# PE O-18:1_24:6

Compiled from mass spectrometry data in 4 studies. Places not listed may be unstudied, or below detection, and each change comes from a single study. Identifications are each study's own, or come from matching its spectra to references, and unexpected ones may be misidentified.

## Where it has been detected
A549 cells (Homo sapiens) — 1 study
A549 cells (Homo sapiens with Rickettsia parkeri) — 1 study
PANC-1 cells (Homo sapiens) — 1 study
lung airways (Mus musculus) — 1 study
liver (Mus musculus) — 1 study

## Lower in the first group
human Panc1 pancreatic ductal adenocarcinoma cells | gemcitabine-resistant vs control | 4× (n=3)